== Rattus norvegicus Unc13c – Protein unc-13 homolog C ==

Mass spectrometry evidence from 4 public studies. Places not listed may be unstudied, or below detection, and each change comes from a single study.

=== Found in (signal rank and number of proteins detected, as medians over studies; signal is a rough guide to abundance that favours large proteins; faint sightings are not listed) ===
spinal cord — no. 1500 of 5500 (2 studies, 890 to 2100)
cerebellum molecular layer — no. 2100 of 5100 (1 study)
cerebellar white matter — no. 3100 of 4900 (1 study)

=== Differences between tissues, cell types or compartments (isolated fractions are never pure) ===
Rattus norvegicus brain; synaptic vesicle fraction vs synaptosome fraction: 9.4× lower (n=3)